**2'-O-Methylcytidine**

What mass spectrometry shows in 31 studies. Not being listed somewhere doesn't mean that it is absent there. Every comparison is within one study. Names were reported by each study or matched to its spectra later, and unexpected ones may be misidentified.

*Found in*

blood plasma (Homo sapiens) [10 studies]
urine (Homo sapiens) [3 studies]
blood plasma (Mus musculus) [3 studies]
cecal contents (Mus musculus) [3 studies]
blood serum (Mus musculus) [3 studies]
skeletal muscle (Bos taurus) [2 studies]
colon contents (Mus musculus) [2 studies]
MDCK cells (Canis lupus familiaris) [1 study]
blood serum (Homo sapiens) [1 study]
blood serum (Homo sapiens with Plasmodium falciparum) [1 study]
fallopian tube epithelial cells (Homo sapiens) [1 study]
ovarian cancer cells (Homo sapiens) [1 study]
cerebrospinal fluid (Homo sapiens) [1 study]
cultured cells (Methanococcus maripaludis) [1 study]
feces (Mus musculus) [1 study]
blood plasma (Mus musculus with Plasmodium chabaudi) [1 study]
cecum (Mus musculus with Escherichia coli) [1 study]
cecum (Mus musculus) [1 study]
cecal contents (Mus musculus with Eggerthella lenta) [1 study]
large intestine contents (Mus musculus) [1 study]
large intestine contents (Mus musculus with Eggerthella lenta) [1 study]
small intestine contents (Mus musculus) [1 study]
small intestine contents (Mus musculus with Eggerthella lenta) [1 study]
cultured kidney cells (Mus musculus) [1 study]
heart (Mus musculus) [1 study]
colon mucosa (Mus musculus) [1 study]
stomach contents (Mus musculus) [1 study]
proximal small intestine contents (Mus musculus) [1 study]
mid small intestine contents (Mus musculus) [1 study]
distal small intestine contents (Mus musculus) [1 study]
hippocampus (Rattus norvegicus) [1 study]
blood plasma (Rattus norvegicus) [1 study]
cultured cells (Thermococcus kodakarensis) [1 study]
cultured cells (Thermococcus sp. AM4) [1 study]

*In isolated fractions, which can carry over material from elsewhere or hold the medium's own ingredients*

cultured cells, mRNA-enriched RNA (Thermococcus sp. AM4) [1 study]

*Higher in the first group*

amoxicillin vs vehicle — luminal contents of the cecum of C57BL/6 mice — 2.8x (n=6)

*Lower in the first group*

Exoc5 knockdown vs control — canine MDCK kidney cells — 1.6x (n=6)